== Riboflavin 5'-phosphate ==

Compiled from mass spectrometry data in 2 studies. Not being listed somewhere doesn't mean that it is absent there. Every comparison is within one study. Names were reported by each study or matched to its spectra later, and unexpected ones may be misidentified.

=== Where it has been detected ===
* left ventricle (Homo sapiens) | 1 study
* leaf (Oryza sativa) | 1 study

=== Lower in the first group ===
* ischemic cardiomyopathy vs donor, females — left ventricular myocardium of human hearts — 3.1x (n=5)
* dilated cardiomyopathy vs donor, females — left ventricular myocardium of human hearts — 4x (n=5)
* ischemic cardiomyopathy vs donor, males — left ventricular myocardium of human hearts — 3.6x (n=7)
* dilated cardiomyopathy vs donor, males — left ventricular myocardium of human hearts — 4.4x (n=7)